Title: TG 18:1_30:3

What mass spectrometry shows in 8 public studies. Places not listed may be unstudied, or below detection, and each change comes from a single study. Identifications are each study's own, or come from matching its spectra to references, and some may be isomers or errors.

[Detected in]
• blood plasma (Homo sapiens); 3 studies
• blood serum (Homo sapiens); 1 study
• MCF-7 cells (Homo sapiens); 1 study
• T-47D cells (Homo sapiens); 1 study
• liver (Mus musculus); 1 study
• white adipose tissue (Myotis lucifugus); 1 study

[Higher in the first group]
• TLR4 ligand (48 h) vs no ligand, both preloaded with acetylated LDL, in bone marrow-derived macrophages from male C57BL/6J mice: quantified only in TLR4 + AcLDL (n=4)

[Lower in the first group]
• chronic 10% CCl4 vs olive oil control, in liver of adult male mice: 2.7x (n=6)